Tb927.8.1840 (Sec7 domain containing protein, putative) in Trypanosoma brucei

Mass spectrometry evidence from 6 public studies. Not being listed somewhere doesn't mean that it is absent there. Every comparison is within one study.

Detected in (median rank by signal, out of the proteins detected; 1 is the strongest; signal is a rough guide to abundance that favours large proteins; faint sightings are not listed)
• bloodstream form — no. 900 of 3900 (1 study)
• cultured cells — no. 1100 of 3700 (4 studies, 930 to 1500)

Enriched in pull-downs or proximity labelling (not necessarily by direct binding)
• anti-GFP pull-downs from procyclic-form Trypanosoma brucei brucei cells | eYFP-MVP1 pull-down vs untagged parental control, Brij-36 low salt | 2.8-fold (n=3)